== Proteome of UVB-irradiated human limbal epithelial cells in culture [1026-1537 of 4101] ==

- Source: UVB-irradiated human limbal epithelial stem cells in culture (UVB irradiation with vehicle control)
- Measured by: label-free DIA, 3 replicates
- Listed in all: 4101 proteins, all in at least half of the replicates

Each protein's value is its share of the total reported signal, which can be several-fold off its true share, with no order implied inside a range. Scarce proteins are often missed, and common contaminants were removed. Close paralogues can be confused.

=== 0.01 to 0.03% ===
AASDHPPT (L-aminoadipate-semialdehyde dehydrogenase-phosphopantetheinyl transferase); ABCD3 (ATP-binding cassette sub-family D member 3); ABCF1 (ATP-binding cassette sub-family F member 1); ABCF2 (ATP-binding cassette sub-family F member 2); ABHD14B (Putative protein-lysine deacylase ABHD14B); ACAA1 (3-ketoacyl-CoA thiolase, peroxisomal); ACAA2 (3-ketoacyl-CoA thiolase, mitochondrial); ACAD9 (Complex I assembly factor ACAD9, mitochondrial); ACADM (Medium-chain specific acyl-CoA dehydrogenase, mitochondrial); ACADVL (Very long-chain specific acyl-CoA dehydrogenase, mitochondrial); ACAT1 (Acetyl-CoA acetyltransferase, mitochondrial); ACBD3 (Golgi resident protein GCP60); ACIN1 (Apoptotic chromatin condensation inducer in the nucleus); ACO1 (Cytoplasmic aconitate hydratase); ACP1 (Low molecular weight phosphotyrosine protein phosphatase); ACP2 (Lysosomal acid phosphatase); ACSL4 (Long-chain-fatty-acid--CoA ligase 4); ACSS2 (Acetyl-coenzyme A synthetase, cytoplasmic); ACTR3 (Actin-related protein 3); ADPGK (ADP-dependent glucokinase); ADSS2 (Adenylosuccinate synthetase isozyme 2).
AFDN (Afadin); AFG3L2 (Mitochondrial inner membrane m-AAA protease component AFG3L2); AGK (Acylglycerol kinase, mitochondrial); AGPS (Alkyldihydroxyacetonephosphate synthase, peroxisomal); AGTRAP (Type-1 angiotensin II receptor-associated protein); AK2 (Adenylate kinase 2, mitochondrial); AKR1A1 (Aldo-keto reductase family 1 member A1); ALDH1B1 (Aldehyde dehydrogenase X, mitochondrial); ALDH3A2 (Aldehyde dehydrogenase family 3 member A2); ANKFY1 (Rabankyrin-5); AP1B1 (AP-1 complex subunit beta-1); AP3S1 (AP-3 complex subunit sigma-1); APPL1 (DCC-interacting protein 13-alpha); ARF5 (ADP-ribosylation factor 5); ARF6 (ADP-ribosylation factor 6); ARHGEF1 (Rho guanine nucleotide exchange factor 1); ARHGEF2 (Rho guanine nucleotide exchange factor 2); ARL8A (ADP-ribosylation factor-like protein 8A); ARL8B (ADP-ribosylation factor-like protein 8B); ASPH (Aspartyl/asparaginyl beta-hydroxylase); ATAD1 (Outer mitochondrial transmembrane helix translocase).
ATG16L1 (Autophagy-related protein 16-1); ATG7 (Ubiquitin-like modifier-activating enzyme ATG7); ATP13A1 (Endoplasmic reticulum transmembrane helix translocase); ATP1B1 (Sodium/potassium-transporting ATPase subunit beta-1); ATP1B3 (Sodium/potassium-transporting ATPase subunit beta-3); ATP5MG (ATP synthase F(0) complex subunit g, mitochondrial); ATP5PD (ATP synthase peripheral stalk subunit d, mitochondrial); ATP6V1C1 (V-type proton ATPase subunit C 1); ATXN2L (Ataxin-2-like protein); BANF1 (Barrier-to-autointegration factor); BASP1 (Brain acid soluble protein 1); BAX (Apoptosis regulator BAX); BLMH (Bleomycin hydrolase); BLVRB (Flavin reductase (NADPH)); BUB3 (Mitotic checkpoint protein BUB3); BZW2 (eIF5-mimic protein 1); C11orf68 (UPF0696 protein C11orf68); CA2 (Carbonic anhydrase 2); CARM1 (Histone-arginine methyltransferase CARM1); CARS2 (Probable cysteine--tRNA ligase, mitochondrial); CAT (Catalase).
CCAR1 (Cell division cycle and apoptosis regulator protein 1); CCDC124 (Coiled-coil domain-containing protein 124); CCDC6 (Coiled-coil domain-containing protein 6); CDC37 (Hsp90 co-chaperone Cdc37); CDC5L (Cell division cycle 5-like protein); CDCP1 (CUB domain-containing protein 1); CDK4 (Cyclin-dependent kinase 4); CDK6 (Cyclin-dependent kinase 6); CHCHD3 (MICOS complex subunit MIC19); CHID1 (Chitinase domain-containing protein 1); CHMP1A (Charged multivesicular body protein 1a); CHMP4B (Charged multivesicular body protein 4b); CHP1 (Calcineurin B homologous protein 1); CIAO1 (Probable cytosolic iron-sulfur protein assembly protein CIAO1); CISD2 (CDGSH iron-sulfur domain-containing protein 2); CKAP5 (Cytoskeleton-associated protein 5); CLCN7 (H(+)/Cl(-) exchange transporter 7); CLDN1 (Claudin-1); CLINT1 (Clathrin interactor 1); CLTB (Clathrin light chain B); CMAS (N-acylneuraminate cytidylyltransferase).
CMBL (Carboxymethylenebutenolidase homolog); CNP (2',3'-cyclic-nucleotide 3'-phosphodiesterase); COL17A1 (Collagen alpha-1(XVII) chain); COPG2 (Coatomer subunit gamma-2); COPS2 (COP9 signalosome complex subunit 2); COPS4 (COP9 signalosome complex subunit 4); COPS6 (COP9 signalosome complex subunit 6); COPS7B (COP9 signalosome complex subunit 7b); CORO1A (Coronin-1A); COX5B (Cytochrome c oxidase subunit 5B, mitochondrial); CPNE1 (Copine-1); CPT2 (Carnitine O-palmitoyltransferase 2, mitochondrial); CRKL (Crk-like protein); CRTAP (Cartilage-associated protein); CRYBG1 (Beta/gamma crystallin domain-containing protein 1); CSK (Tyrosine-protein kinase CSK); CSNK2A2 (Casein kinase II subunit alpha'); CSRP2 (Cysteine and glycine-rich protein 2); CSTF1 (Cleavage stimulation factor subunit 1); CSTF3 (Cleavage stimulation factor subunit 3); CUL2 (Cullin-2).
CUL3 (Cullin-3); CYGB (Cytoglobin); CYP2S1 (Cytochrome P450 2S1); CYP51A1 (Lanosterol 14-alpha demethylase); DAP3 (Small ribosomal subunit protein mS29); DBN1 (Drebrin); DBNL (Drebrin-like protein); DCAKD (Dephospho-CoA kinase domain-containing protein); DCTN1 (Dynactin subunit 1); DCTN3 (Dynactin subunit 3); DDX23 (Probable ATP-dependent RNA helicase DDX23); DDX46 (Probable ATP-dependent RNA helicase DDX46); DERL1 (Derlin-1); DGKA (Diacylglycerol kinase alpha); DHRS7B (Dehydrogenase/reductase SDR family member 7B); DIABLO (Diablo IAP-binding mitochondrial protein); DLG1 (Disks large homolog 1); DNAJC10 (DnaJ homolog subfamily C member 10); DNAJC3 (DnaJ homolog subfamily C member 3); DNAJC7 (DnaJ homolog subfamily C member 7); DNAJC8 (DnaJ homolog subfamily C member 8).
DNPEP (Aspartyl aminopeptidase); DNPH1 (5-hydroxymethyl-dUMP N-hydrolase); DPP9 (Dipeptidyl peptidase 9); DRG1 (Developmentally-regulated GTP-binding protein 1); DRG2 (Developmentally-regulated GTP-binding protein 2); DTD1 (D-aminoacyl-tRNA deacylase 1); DTYMK (Thymidylate kinase); DYNC1LI1 (Cytoplasmic dynein 1 light intermediate chain 1); EEA1 (Early endosome antigen 1); EGFR (Epidermal growth factor receptor); EHD2 (EH domain-containing protein 2); EI24 (Etoposide-induced protein 2.4 homolog); EIF2A (Eukaryotic translation initiation factor 2A); EIF2B1 (Translation initiation factor eIF2B subunit alpha); EIF3K (Eukaryotic translation initiation factor 3 subunit K); EIF4A2 (Eukaryotic initiation factor 4A-II); EMC2 (ER membrane protein complex subunit 2); EML2 (Echinoderm microtubule-associated protein-like 2); ENAH (Protein enabled homolog); EPHA2 (Ephrin type-A receptor 2); EPS8L2 (Epidermal growth factor receptor kinase substrate 8-like protein 2).
ERGIC1 (Endoplasmic reticulum-Golgi intermediate compartment protein 1); ERMP1 (Endoplasmic reticulum metallopeptidase 1); ERP29 (Endoplasmic reticulum resident protein 29); ESYT2 (Extended synaptotagmin-2); EXOC1 (Exocyst complex component 1); EXOC6B (Exocyst complex component 6B); EXOC7 (Exocyst complex component 7); F11R (Junctional adhesion molecule A); FAH (Fumarylacetoacetase); FAHD1 (Oxaloacetate tautomerase FAHD1, mitochondrial); FAM120A (Constitutive coactivator of PPAR-gamma-like protein 1); FBXO2 (F-box only protein 2); FDFT1 (Squalene synthase); FDXR (NADPH:adrenodoxin oxidoreductase, mitochondrial); FEN1 (Flap endonuclease 1); FERMT1 (Fermitin family homolog 1); FN1 (Fibronectin); FRMD8 (FERM domain-containing protein 8); FXR1 (RNA-binding protein FXR1); G3BP2 (Ras GTPase-activating protein-binding protein 2); GBP1 (Guanylate-binding protein 1).
GFM1 (Elongation factor G, mitochondrial); GFUS (GDP-L-fucose synthase); GGCT (Gamma-glutamylcyclotransferase); GLB1 (Beta-galactosidase); GLG1 (Golgi apparatus protein 1); GMPPA (Mannose-1-phosphate guanylyltransferase regulatory subunit alpha); GMPPB (Mannose-1-phosphate guanylyltransferase catalytic subunit beta); GMPR2 (GMP reductase 2); GMPS (GMP synthase [glutamine-hydrolyzing]); GNAI1 (Guanine nucleotide-binding protein G(i) subunit alpha-1); GOLGB1 (Golgin subfamily B member 1); GPS1 (COP9 signalosome complex subunit 1); GPX4 (Phospholipid hydroperoxide glutathione peroxidase GPX4); GSK3B (Glycogen synthase kinase-3 beta); GSTM3 (Glutathione S-transferase Mu 3); GTPBP4 (GTP-binding protein 4); GUK1 (Guanylate kinase); GYG1 (Glycogenin-1); GYS1 (Glycogen [starch] synthase, muscle); H1-10 (Histone H1.10); HACD3 (Very-long-chain (3R)-3-hydroxyacyl-CoA dehydratase 3).
HAGH (Hydroxyacylglutathione hydrolase, mitochondrial); HDHD5 (Haloacid dehalogenase-like hydrolase domain-containing 5); HEXA (Beta-hexosaminidase subunit alpha); HM13 (Signal peptide peptidase); HMGCL (Hydroxymethylglutaryl-CoA lyase, mitochondrial); HMOX2 (Heme oxygenase 2); HNRNPA1 (Heterogeneous nuclear ribonucleoprotein A1); HS1BP3 (HCLS1-binding protein 3); HSDL2 (Hydroxysteroid dehydrogenase-like protein 2); HSPBP1 (Hsp70-binding protein 1); HTATIP2 (Protein HTATIP2); HUWE1 (E3 ubiquitin-protein ligase HUWE1); IDE (Insulin-degrading enzyme); IDH3A (Isocitrate dehydrogenase [NAD] subunit alpha, mitochondrial); IDH3B (Isocitrate dehydrogenase [NAD] subunit beta, mitochondrial); IDH3G (Isocitrate dehydrogenase [NAD] subunit gamma, mitochondrial); IDI1 (Isopentenyl-diphosphate Delta-isomerase 1); IGF2R (Cation-independent mannose-6-phosphate receptor); IL1RN (Interleukin-1 receptor antagonist protein); IMPA1 (Inositol monophosphatase 1); INF2 (Inverted formin-2).
IPO4 (Importin-4); IRF3 (Interferon regulatory factor 3); ITPA (Inosine triphosphate pyrophosphatase); ITPR3 (Inositol 1,4,5-trisphosphate-gated calcium channel ITPR3); KHSRP (Far upstream element-binding protein 2); KLC3 (Kinesin light chain 3); KPNA2 (Importin subunit alpha-1); KYNU (Kynureninase); LAMTOR1 (Ragulator complex protein LAMTOR1); LAS1L (Ribosomal biogenesis protein LAS1L); LBR (Delta(14)-sterol reductase LBR); LGALS3BP (Galectin-3-binding protein); LMF2 (Lipase maturation factor 2); LMNB1 (Lamin-B1); LNPEP (Leucyl-cystinyl aminopeptidase); LRBA (Lipopolysaccharide-responsive and beige-like anchor protein); LSM12 (Protein LSM12); LYPLA1 (Acyl-protein thioesterase 1); MAGED2 (Melanoma-associated antigen D2); MAN2B1 (Lysosomal alpha-mannosidase); MAP2K1 (Dual specificity mitogen-activated protein kinase kinase 1).
MAP2K3 (Dual specificity mitogen-activated protein kinase kinase 3); MAPK3 (Mitogen-activated protein kinase 3); MAT2B (Methionine adenosyltransferase 2 subunit beta); MCM3 (DNA replication licensing factor MCM3); ME2 (NAD-dependent malic enzyme, mitochondrial); MEMO1 (Protein MEMO1); MLEC (Malectin); MMP14 (Matrix metalloproteinase-14); MRPL1 (Large ribosomal subunit protein uL1m); MRPL14 (Large ribosomal subunit protein uL14m); MRPL15 (Large ribosomal subunit protein uL15m); MRPL19 (Large ribosomal subunit protein bL19m); MRPL21 (Large ribosomal subunit protein bL21m); MRPL22 (Large ribosomal subunit protein uL22m); MRPL3 (Large ribosomal subunit protein uL3m); MRPL37 (Large ribosomal subunit protein mL37); MRPL38 (Large ribosomal subunit protein mL38); MRPL45 (Large ribosomal subunit protein mL45); MRPL47 (Large ribosomal subunit protein uL29m); MRPL58 (Large ribosomal subunit protein mL62); MRPS10 (Small ribosomal subunit protein uS10m).
MRPS15 (Small ribosomal subunit protein uS15m); MRPS17 (Small ribosomal subunit protein uS17m); MRPS2 (Small ribosomal subunit protein uS2m); MRPS27 (Small ribosomal subunit protein mS27); MRPS28 (Small ribosomal subunit protein bS1m); MRPS31 (Small ribosomal subunit protein mS31); MRPS34 (Small ribosomal subunit protein mS34); MRPS35 (Small ribosomal subunit protein mS35); MRPS9 (Small ribosomal subunit protein uS9m); MTDH (Protein LYRIC); MVD (Diphosphomevalonate decarboxylase); MVK (Mevalonate kinase); MYBBP1A (Myb-binding protein 1A); MYD88 (Myeloid differentiation primary response protein MyD88); MYO18A (Unconventional myosin-XVIIIa); MYO1D (Unconventional myosin-Id); NAP1L4 (Nucleosome assembly protein 1-like 4); NAPA (Alpha-soluble NSF attachment protein); NARS2 (Asparaginyl-tRNA synthetase); NASP (Nuclear autoantigenic sperm protein); NAT10 (RNA cytidine acetyltransferase).
NAXE (NAD(P)H-hydrate epimerase); NCEH1 (Neutral cholesterol ester hydrolase 1); NDRG1 (Protein NDRG1); NDUFA10 (NADH dehydrogenase [ubiquinone] 1 alpha subcomplex subunit 10, mitochondrial); NDUFA6 (NADH dehydrogenase [ubiquinone] 1 alpha subcomplex subunit 6); NDUFA9 (NADH dehydrogenase [ubiquinone] 1 alpha subcomplex subunit 9, mitochondrial); NDUFB4 (NADH dehydrogenase [ubiquinone] 1 beta subcomplex subunit 4); NDUFS5 (NADH dehydrogenase [ubiquinone] iron-sulfur protein 5); NFS1 (Cysteine desulfurase); NHLRC2 (NHL repeat-containing protein 2); NIP7 (60S ribosome subunit biogenesis protein NIP7 homolog); NIPSNAP3A (Protein NipSnap homolog 3A); NIT1 (Deaminated glutathione amidase); NIT2 (Omega-amidase NIT2); NMT1 (Glycylpeptide N-tetradecanoyltransferase 1); NNT (NAD(P) transhydrogenase, mitochondrial); NOC2L (Nucleolar complex protein 2 homolog); NOC3L (Nucleolar complex protein 3 homolog); NOP2 (28S rRNA (cytosine(4447)-C(5))-methyltransferase); NPLOC4 (Nuclear protein localization protein 4 homolog); NPTN (Neuroplastin).
NSUN2 (RNA cytosine C(5)-methyltransferase NSUN2); NT5DC3 (5'-nucleotidase domain-containing protein 3); NT5E (5'-nucleotidase); NUCB1 (Nucleobindin-1); NUDT2 (Bis(5'-nucleosyl)-tetraphosphatase [asymmetrical]); NUP133 (Nuclear pore complex protein Nup133); NUP93 (Nuclear pore complex protein Nup93); OCIAD1 (OCIA domain-containing protein 1); OPA1 (Dynamin-like GTPase OPA1, mitochondrial); OSBP (Oxysterol-binding protein 1); OSTF1 (Osteoclast-stimulating factor 1); OXSR1 (Serine/threonine-protein kinase OSR1); P4HA1 (Prolyl 4-hydroxylase subunit alpha-1); PACSIN2 (Protein kinase C and casein kinase substrate in neurons protein 2); PAIP1 (Polyadenylate-binding protein-interacting protein 1); PAK2 (Serine/threonine-protein kinase PAK 2); PAPSS1 (Bifunctional 3'-phosphoadenosine 5'-phosphosulfate synthase 1); PARVA (Alpha-parvin); PBDC1 (Protein PBDC1); PC (Pyruvate carboxylase, mitochondrial); PCYT2 (Ethanolamine-phosphate cytidylyltransferase).
PDAP1 (28 kDa heat- and acid-stable phosphoprotein); PDCD6 (Programmed cell death protein 6); PDCL3 (Phosducin-like protein 3); PDIA5 (Protein disulfide-isomerase A5); PDLIM1 (PDZ and LIM domain protein 1); PEA15 (Astrocytic phosphoprotein PEA-15); PELO (Protein pelota homolog); PEPD (Xaa-Pro dipeptidase); PGRMC2 (Membrane-associated progesterone receptor component 2); PHF6 (PHD finger protein 6); PICALM (Phosphatidylinositol-binding clathrin assembly protein); PIN1 (Peptidyl-prolyl cis-trans isomerase NIMA-interacting 1); PITPNA (Phosphatidylinositol transfer protein alpha isoform); PLAA (Phospholipase A-2-activating protein); PMPCB (Mitochondrial-processing peptidase subunit beta); PNN (Pinin); PNPT1 (Polyribonucleotide nucleotidyltransferase 1, mitochondrial); POFUT1 (GDP-fucose protein O-fucosyltransferase 1); POLD1 (DNA polymerase delta catalytic subunit); POR (NADPH--cytochrome P450 reductase); PPME1 (Protein phosphatase methylesterase 1).
PPP1R13L (RelA-associated inhibitor); PPP1R7 (Protein phosphatase 1 regulatory subunit 7); PPP2R2A (Serine/threonine-protein phosphatase 2A 55 kDa regulatory subunit B alpha isoform); PPP4R1 (Serine/threonine-protein phosphatase 4 regulatory subunit 1); PPP6C (Serine/threonine-protein phosphatase 6 catalytic subunit); PRKAG1 (5'-AMP-activated protein kinase subunit gamma-1); PRKAR2A (cAMP-dependent protein kinase type II-alpha regulatory subunit); PRNP (Major prion protein); PRPF31 (U4/U6 small nuclear ribonucleoprotein Prp31); PRPF6 (Pre-mRNA-processing factor 6); PRPS1 (Ribose-phosphate pyrophosphokinase 1); PRXL2A (Peroxiredoxin-like 2A); PSMF1 (Proteasome inhibitor PI31 subunit); PSPH (Phosphoserine phosphatase); PTBP3 (Polypyrimidine tract-binding protein 3); PTGFRN (Prostaglandin F2 receptor negative regulator); PTPA (Serine/threonine-protein phosphatase 2A activator); PUF60 (Poly(U)-binding-splicing factor PUF60); PURB (Transcriptional regulator protein Pur-beta); PYCARD (Apoptosis-associated speck-like protein containing a CARD); RAB25 (Ras-related protein Rab-25).
RAB32 (Ras-related protein Rab-32); RAB3GAP1 (Rab3 GTPase-activating protein catalytic subunit); RAB3GAP2 (Rab3 GTPase-activating protein non-catalytic subunit); RAB8A (Ras-related protein Rab-8A); RABGGTA (Geranylgeranyl transferase type-2 subunit alpha); RAC2 (Ras-related C3 botulinum toxin substrate 2); RALA (Ras-related protein Ral-A); RALB (Ras-related protein Ral-B); RAP1GDS1 (Rap1 GTPase-GDP dissociation stimulator 1); RBM25 (RNA-binding protein 25); RBM3 (RNA-binding protein 3); RBM39 (RNA-binding protein 39); RCN2 (Reticulocalbin-2); RDH11 (Retinol dehydrogenase 11); RDH14 (Retinol dehydrogenase 14); RELA (Transcription factor p65); RIC8A (Chaperone Ric-8A); RMDN3 (Regulator of microtubule dynamics protein 3); RO60 (RNA-binding protein RO60); RPL26 (Large ribosomal subunit protein uL24); RPP30 (Ribonuclease P protein subunit p30).
RPS6KA1 (Ribosomal protein S6 kinase alpha-1); RRAGA (Ras-related GTP-binding protein A); RRAGC (Ras-related GTP-binding protein C); RRP9 (U3 small nucleolar RNA-interacting protein 2); RTCA (RNA 3'-terminal phosphate cyclase); RTRAF (RNA transcription, translation and transport factor protein); S100A13 (Protein S100-A13); SACM1L (Phosphatidylinositol-3-phosphatase SAC1); SAFB (Scaffold attachment factor B1); SAP18 (Histone deacetylase complex subunit SAP18); SAR1A (Small COPII coat GTPase SAR1A); SARNP (SAP domain-containing ribonucleoprotein); SARS2 (Serine--tRNA ligase, mitochondrial); SCARB1 (Scavenger receptor class B member 1); SCO1 (Protein SCO1 homolog, mitochondrial); SCRN1 (Secernin-1); SDHB (Succinate dehydrogenase [ubiquinone] iron-sulfur subunit, mitochondrial); SEC22B (Vesicle-trafficking protein SEC22b); SEC23B (Protein transport protein Sec23B); SEC23IP (SEC23-interacting protein); SEC24C (Protein transport protein Sec24C).
SEC61B (Protein transport protein Sec61 subunit beta); SEC62 (Translocation protein SEC62); SEC63 (Translocation protein SEC63 homolog); SEPTIN11 (Septin-11); SERPINB1 (Leukocyte elastase inhibitor); SERPINB6 (Serpin B6); SERPINB8 (Serpin B8); SF3A3 (Splicing factor 3A subunit 3); SF3B2 (Splicing factor 3B subunit 2); SH3GLB1 (Endophilin-B1); SIAE (Sialate O-acetylesterase); SKIC8 (Superkiller complex protein 8); SKP1 (S-phase kinase-associated protein 1); SLC12A4 (Solute carrier family 12 member 4); SLC16A1 (Monocarboxylate transporter 1); SLC30A7 (Zinc transporter 7); SLC44A2 (Choline transporter-like protein 2); SLC7A1 (High affinity cationic amino acid transporter 1); SLC7A5 (Large neutral amino acids transporter small subunit 1); SLIRP (SRA stem-loop-interacting RNA-binding protein, mitochondrial); SLK (STE20-like serine/threonine-protein kinase).
SMS (Spermine synthase); SNRPA (U1 small nuclear ribonucleoprotein A); SNRPA1 (U2 small nuclear ribonucleoprotein A'); SNX1 (Sorting nexin-1); SNX2 (Sorting nexin-2); SON (Protein SON); SORD (Sorbitol dehydrogenase); SPRYD4 (SPRY domain-containing protein 4); SRP72 (Signal recognition particle subunit SRP72); SRP9 (Signal recognition particle 9 kDa protein); SRPRA (Signal recognition particle receptor subunit alpha); SRRM2 (Serine/arginine repetitive matrix protein 2); SRSF10 (Serine/arginine-rich splicing factor 10); SRSF5 (Serine/arginine-rich splicing factor 5); SRSF9 (Serine/arginine-rich splicing factor 9); SSH3 (Protein phosphatase Slingshot homolog 3); SSRP1 (FACT complex subunit SSRP1); STAT6 (Signal transducer and activator of transcription 6); STIM1 (Stromal interaction molecule 1); STT3B (Dolichyl-diphosphooligosaccharide--protein glycosyltransferase subunit STT3B); STX3 (Syntaxin-3).
SUCLA2 (Succinate--CoA ligase [ADP-forming] subunit beta, mitochondrial); SUCLG2 (Succinate--CoA ligase [GDP-forming] subunit beta, mitochondrial); SUGT1 (Protein SGT1 homolog); SWAP70 (Switch-associated protein 70); SYVN1 (E3 ubiquitin-protein ligase synoviolin); TBC1D2 (TBC1 domain family member 2A); THOC3 (THO complex subunit 3); TIAL1 (Nucleolysin TIAR); TIMM44 (Mitochondrial import inner membrane translocase subunit TIM44); TIMM50 (Mitochondrial import inner membrane translocase subunit TIM50); TJP1 (Tight junction protein 1); TM7SF3 (Transmembrane 7 superfamily member 3); TM9SF4 (Transmembrane 9 superfamily member 4); TMED2 (Transmembrane emp24 domain-containing protein 2); TMEM106B (Transmembrane protein 106B); TMEM109 (Voltage-gated monoatomic cation channel TMEM109); TMEM11 (Transmembrane protein 11, mitochondrial); TMEM205 (Transmembrane protein 205); TMEM97 (Sigma intracellular receptor 2); TMTC3 (Protein O-mannosyl-transferase TMTC3); TNPO3 (Transportin-3).
TNS4 (Tensin-4); TOLLIP (Toll-interacting protein); TOMM70 (Mitochondrial import receptor subunit TOM70); TOP1 (DNA topoisomerase 1); TPBG (Trophoblast glycoprotein); TPMT (Thiopurine S-methyltransferase); TPP2 (Tripeptidyl-peptidase 2); TPRG1L (Tumor protein p63-regulated gene 1-like protein); TRA2A (Transformer-2 protein homolog alpha); TRAM1 (Translocating chain-associated membrane protein 1); TRAPPC1 (Trafficking protein particle complex subunit 1); TRAPPC4 (Trafficking protein particle complex subunit 4); TRIM22 (E3 ubiquitin-protein ligase TRIM22); TSG101 (Tumor susceptibility gene 101 protein); TSNAX (Translin-associated protein X); TST (Thiosulfate sulfurtransferase); TTC1 (Tetratricopeptide repeat protein 1); TWF2 (Twinfilin-2); TXNDC9 (Thioredoxin domain-containing protein 9); U2SURP (U2 snRNP-associated SURP motif-containing protein); UAP1 (UDP-N-acetylhexosamine pyrophosphorylase).
UBA2 (SUMO-activating enzyme subunit 2); UBA3 (NEDD8-activating enzyme E1 catalytic subunit); UBE2I (SUMO-conjugating enzyme UBC9); UBE2L3 (Ubiquitin-conjugating enzyme E2 L3); UBE2M (NEDD8-conjugating enzyme Ubc12); UBLCP1 (Ubiquitin-like domain-containing CTD phosphatase 1); UBR4 (E3 ubiquitin-protein ligase UBR4); UBXN1 (UBX domain-containing protein 1); UCHL3 (Ubiquitin carboxyl-terminal hydrolase isozyme L3); UCHL5 (Ubiquitin carboxyl-terminal hydrolase isozyme L5); UFL1 (E3 UFM1-protein ligase 1); UPF1 (Regulator of nonsense transcripts 1); USP7 (Ubiquitin carboxyl-terminal hydrolase 7); USP9X (Ubiquitin carboxyl-terminal hydrolase 9X); VAC14 (Protein VAC14 homolog); VPS13C (Intermembrane lipid transfer protein VPS13C); VPS16 (Vacuolar protein sorting-associated protein 16 homolog); VPS18 (Vacuolar protein sorting-associated protein 18 homolog); VPS4A (Vacuolar protein sorting-associated protein 4A); WASHC4 (WASH complex subunit 4); WASHC5 (WASH complex subunit 5).
WDR77 (Methylosome protein WDR77); WDR82 (WD repeat-containing protein 82); XPNPEP1 (Xaa-Pro aminopeptidase 1); XPOT (Exportin-T); YARS2 (Tyrosine--tRNA ligase, mitochondrial); YBX1 (Y-box-binding protein 1); ZC3H15 (Zinc finger CCCH domain-containing protein 15); ZC3HAV1 (Zinc finger CCCH-type antiviral protein 1).